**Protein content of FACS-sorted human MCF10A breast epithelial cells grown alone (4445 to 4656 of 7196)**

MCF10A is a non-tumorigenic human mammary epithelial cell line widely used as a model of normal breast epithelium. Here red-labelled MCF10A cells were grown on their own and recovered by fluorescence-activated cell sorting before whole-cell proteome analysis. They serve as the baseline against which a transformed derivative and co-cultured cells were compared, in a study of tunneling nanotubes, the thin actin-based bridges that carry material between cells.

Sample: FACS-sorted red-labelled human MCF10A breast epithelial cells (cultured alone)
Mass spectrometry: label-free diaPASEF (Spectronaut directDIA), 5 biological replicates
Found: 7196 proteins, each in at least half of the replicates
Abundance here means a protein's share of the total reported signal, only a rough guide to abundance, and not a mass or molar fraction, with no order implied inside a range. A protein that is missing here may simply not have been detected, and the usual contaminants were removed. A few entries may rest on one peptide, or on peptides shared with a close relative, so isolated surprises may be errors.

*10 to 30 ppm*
ATP-binding cassette sub-family C member 2 (ABCC2); Arf-GAP with GTPase, ANK repeat and PH domain-containing protein 1 (AGAP1); Adenylate kinase isoenzyme 6 (AK6); Adenylate kinase 9 (AK9); A-kinase anchor protein 9 (AKAP9); AP-1 complex subunit sigma-3 (AP1S3); Amyloid beta precursor protein binding family B member 2 (APBB2); Cotranscriptional regulator ARB2A (ARB2A); Brefeldin A-inhibited guanine nucleotide-exchange protein 2 (ARFGEF2); Rho GTPase-activating protein 29 (ARHGAP29); AT-rich interactive domain-containing protein 4B (ARID4B); Protein ARV1 (ARV1); Arf-GAP with SH3 domain, ANK repeat and PH domain-containing protein 3 (ASAP3); Serine-protein kinase ATM (ATM); All-trans retinoic acid-induced differentiation factor (ATRAID); Biogenesis of lysosome-related organelles complex 1 subunit 1 (BLOC1S1); Integrator complex assembly factor BRAT1 (BRAT1); Bromodomain-containing protein 8 (BRD8); Bone marrow stromal antigen 2 (BST2); Protein BUD31 homolog (BUD31); Uncharacterized protein C4orf17 (C4orf17); Calcium/calmodulin-dependent protein kinase kinase 2 (CAMKK2); Chromobox protein homolog 8 (CBX8); Coiled-coil and C2 domain-containing protein 1B (CC2D1B); Cyclin-T1 (CCNT1); Lymphocyte function-associated antigen 3 (CD58).
Cyclin-dependent kinase 18 (CDK18); Centrosomal protein 43 (CEP43); Cilia- and flagella-associated protein 298 (CFAP298); Cysteine-rich hydrophobic domain-containing protein 2 (CHIC2); Inhibitor of nuclear factor kappa-B kinase subunit alpha (CHUK); Protein Churchill (CHURC1); Cytosolic iron-sulfur assembly component 2A (CIAO2A); Protein CIP2A (CIP2A); H(+)/Cl(-) exchange transporter 3 (CLCN3); Conserved oligomeric Golgi complex subunit 3 (COG3); Coilin (COIL); COMM domain-containing protein 1 (COMMD1); Ubiquinone biosynthesis O-methyltransferase, mitochondrial (COQ3); Coronin-1A (CORO1A); Cytochrome c oxidase assembly protein COX16 homolog, mitochondrial (COX16); Cysteine-rich PDZ-binding protein (CRIPT); Cytokine receptor-like factor 3 (CRLF3); Protein CutA (CUTA); Spliceosome-associated protein CWC27 homolog (CWC27); DET1- and DDB1-associated protein 1 (DDA1); Desumoylating isopeptidase 1 (DESI1); Dehydrogenase/reductase SDR family member 13 (DHRS13); ATP-dependent RNA helicase DHX33 (DHX33); Endoribonuclease Dicer (DICER1); DnaJ homolog subfamily B member 12 (DNAJB12); DnaJ homolog subfamily C member 1 (DNAJC1).
Dystrobrevin beta (DTNB); EEF1A lysine methyltransferase 1 (EEF1AKMT1); Histone-lysine N-methyltransferase EHMT1 (EHMT1); Elongator complex protein 4 (ELP4); Elongator complex protein 6 (ELP6); Bifunctional epoxide hydrolase 2 (EPHX2); Epsin-1 (EPN1); Epsin-2 (EPN2); General transcription and DNA repair factor IIH helicase subunit XPD (ERCC2); DNA repair endonuclease XPF (ERCC4); Protein eva-1 homolog A (EVA1A); Fatty-acid amide hydrolase 1 (FAAH); Glycosaminoglycan xylosylkinase (FAM20B); Protein FAM83A (FAM83A); F-box only protein 3 (FBXO3); F-box only protein 38 (FBXO38); Fibronectin type III domain-containing protein 3B (FNDC3B); Protein farnesyltransferase subunit beta (FNTB); Forkhead box protein O3 (FOXO3); Ferritin light chain (FTL); N-acetylgalactosaminyltransferase 7 (GALNT7); Galactose-1-phosphate uridylyltransferase (GALT); Glutamine amidotransferase-like class 1 domain-containing protein 1 (GATD1); Golgin subfamily A member 7 (GOLGA7); Golgi phosphoprotein 3-like (GOLPH3L); Golgi reassembly-stacking protein 1 (GORASP1).
Retinoic acid-induced protein 3 (GPRC5A); GRIP1-associated protein 1 (GRIPAP1); Beta-adrenergic receptor kinase 1 (GRK2); Maleylacetoacetate isomerase (GSTZ1); General transcription factor IIE subunit 1 (GTF2E1); Transcription initiation factor IIE subunit beta (GTF2E2); General transcription factor IIH subunit 3 (GTF2H3); Protein deacetylase HDAC6 (HDAC6); Headcase protein homolog (HECA); Hypoxia-inducible factor 1-alpha inhibitor (HIF1AN); Adenosine 5'-monophosphoramidase HINT2 (HINT2); HLA class I histocompatibility antigen, B alpha chain (HLA-B); Helicase-like transcription factor (HLTF); Histone PARylation factor 1 (HPF1); 17-beta-hydroxysteroid dehydrogenase type 2 (HSD17B2); Inactive hydroxysteroid dehydrogenase-like protein 1 (HSDL1); U3 small nucleolar ribonucleoprotein protein IMP3 (IMP3); Integrator complex subunit 10 (INTS10); Probable JmjC domain-containing histone demethylation protein 2C (JMJD1C); Putative monooxygenase p33MONOX (KIAA1191); Uncharacterized protein KIAA1671 (KIAA1671); Uncharacterized protein KIAA2013 (KIAA2013); Kinesin-like protein KIF11 (KIF11); Low density lipoprotein receptor adapter protein 1 (LDLRAP1); Leukocyte receptor cluster member 9 (LENG9); LIM domain-containing protein 1 (LIMD1).
Mitochondrial assembly of ribosomal large subunit protein 1 (MALSU1); Microtubule-associated protein 1 light chain 3 beta 2 (MAP1LC3B2/MAP1LC3B); Mitochondrial calcium uniporter regulator 1 (MCUR1); Mediator of RNA polymerase II transcription subunit 15 (MED15); Mediator of RNA polymerase II transcription subunit 23 (MED23); Mediator of RNA polymerase II transcription subunit 25 (MED25); tRNA N(3)-cytidine methyltransferase METTL2B (METTL2B); Lactadherin (MFGE8); Molybdate-anion transporter (MFSD5); E3 ubiquitin-protein ligase makorin-2 (MKRN2); Protein ENL (MLLT1); MOB kinase activator 2 (MOB2); Phosphatidylinositol-3,5-bisphosphate 3-phosphatase MTMR2 (MTMR2); Myotubularin-related protein 9 (MTMR9); E3 ubiquitin-protein ligase MYCBP2 (MYCBP2); N-cym protein (MYCNOS); Unconventional myosin-XVIIIb (MYO18B); Unconventional myosin-IXb (MYO9B); NEDD4-binding protein 1 (N4BP1); SOSS complex subunit B2 (NABP1/NABP2); Glutamine-dependent NAD(+) synthetase (NADSYN1); Neurobeachin-like protein 2 (NBEAL2); Nuclear receptor corepressor 1 (NCOR1); NADH dehydrogenase [ubiquinone] 1 alpha subcomplex subunit 1 (NDUFA1); Nectin-1 (NECTIN1); Transcriptional repressor NF-X1 (NFX1).
Beta-nerve growth factor (NGF); Nischarin (NISCH); Nucleolar protein 8 (NOL8); Polynucleotide 5'-hydroxyl-kinase NOL9 (NOL9); Neuropilin-2 (NRP2); Non-structural maintenance of chromosomes element 4 homolog A (NSMCE4A); 5'(3')-deoxyribonucleotidase, cytosolic type (NT5C); NTF2-related export protein 1 (NXT1); Origin recognition complex subunit 3 (ORC3); Oxysterol-binding protein-related protein 6 (OSBPL6); Oxidation resistance protein 1 (OXR1); Phosphofurin acidic cluster sorting protein 1 (PACS1); Pre-B-cell leukemia transcription factor-interacting protein 1 (PBXIP1); Period circadian protein homolog 1 (PER1); 6-phosphofructo-2-kinase/fructose-2,6-bisphosphatase 2 (PFKFB2); Histone lysine demethylase PHF8 (PHF8); GPI alpha-1,4-mannosyltransferase I, stabilizing subunit (PIGX); Phosphatidylinositol 5-phosphate 4-kinase type-2 alpha (PIP4K2A); Phosphatidylinositol 5-phosphate 4-kinase type-2 beta (PIP4K2B); Phosphatidylserine decarboxylase proenzyme, mitochondrial (PISD); Phospholipid scramblase 1 (PLSCR1); Podocalyxin (PODXL); Prolyl endopeptidase-like (PREPL); RAB11-binding protein RELCH (RELCH); Reticulophagy regulator 3 (RETREG3); MHC class II regulatory factor RFX1 (RFX1).
Regulator of G-protein signaling 10 (RGS10); Rhomboid domain-containing protein 2 (RHBDD2); Rho-related GTP-binding protein RhoF (RHOF); RAB7A-interacting MON1-CCZ1 complex subunit 1 (RIMOC1); E3 ubiquitin-protein ligase RNF31 (RNF31); SAC3 domain-containing protein 1 (SAC3D1); Histone deacetylase complex subunit SAP130 (SAP130); Secernin-3 (SCRN3); Selenide, water dikinase 2 (SEPHS2); Sphingosine-1-phosphate phosphatase 2 (SGPP2); SH2 domain-containing protein 4A (SH2D4A); Organic cation/carnitine transporter 2 (SLC22A5); Sulfate transporter (SLC26A2); Long-chain fatty acid transport protein 1 (SLC27A1); GDP-fucose transporter 1 (SLC35C1); Sugar phosphate exchanger 3 (SLC37A3); Choline transporter-like protein 1 (SLC44A1); Kanadaptin (SLC4A1AP); Sodium bicarbonate cotransporter 3 (SLC4A7); SWI/SNF-related matrix-associated actin-dependent regulator of chromatin subfamily A-like protein 1 (SMARCAL1); N-lysine methyltransferase SMYD2 (SMYD2); Msx2-interacting protein (SPEN); Helicase SRCAP (SRCAP); Signal recognition particle 19 kDa protein (SRP19); Translocon-associated protein subunit gamma (SSR3); Syntaxin-17 (STX17).
SURP and G-patch domain-containing protein 1 (SUGP1); Pre-mRNA-splicing factor SYF2 (SYF2); Transcriptional adapter 2-beta (TADA2B); Transcription initiation factor TFIID subunit 9 (TAF9); Transmembrane anterior posterior transformation protein 1 homolog (TAPT1); V-type proton ATPase 116 kDa subunit a 3 (TCIRG1); Testis development-related protein (TDRP); Transcription factor EB (TFEB); Thymidine kinase 2, mitochondrial (TK2); Transducin-like enhancer protein 1 (TLE1); Transmembrane protein 161A (TMEM161A); Protein kish-B (TMEM167B); Mechanosensitive cation channel TMEM63B (TMEM63B); Transmembrane and ubiquitin-like domain-containing protein 1 (TMUB1); Mitochondrial import receptor subunit TOM40B (TOMM40L); Tripeptidyl-peptidase 1 (TPP1); Trafficking protein particle complex subunit 11 (TRAPPC11); Tetratricopeptide repeat protein 13 (TTC13); Tubulin beta-8 chain (TUBB8); Twinkle mtDNA helicase (TWNK); Thioredoxin domain-containing protein 9 (TXNDC9); Ubiquitin-conjugating enzyme E2 A (UBE2A); Ubiquitin conjugation factor E4 B (UBE4B); Putative E3 ubiquitin-protein ligase UBR7 (UBR7); Ubiquitin carboxyl-terminal hydrolase 36 (USP36); Vesicle-associated membrane protein 3 (VAMP3).
Vesicle-associated membrane protein 8 (VAMP8); WW domain-containing adapter protein with coiled-coil (WAC); WD repeat and HMG-box DNA-binding protein 1 (WDHD1); Protein wntless homolog (WLS).